**Streptococcus pneumoniae rpsA Small ribosomal subunit protein bS1**

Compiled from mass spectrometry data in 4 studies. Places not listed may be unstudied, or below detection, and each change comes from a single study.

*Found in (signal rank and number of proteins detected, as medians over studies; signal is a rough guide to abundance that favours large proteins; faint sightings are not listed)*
- cultured cells: #19 of 1000 (3 studies, 12 to 20)

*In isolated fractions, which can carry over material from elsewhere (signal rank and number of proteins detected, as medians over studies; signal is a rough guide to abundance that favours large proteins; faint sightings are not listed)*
- cultured cells, extracellular vesicles: #120 of 660 (1 study)

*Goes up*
- cultures of Streptococcus pneumoniae strain 4496; RPMI with glucose vs serum: 2.7× (n=6)
- cultures of Streptococcus pneumoniae strain 4496; RPMI with galactose vs serum: 2× (n=6)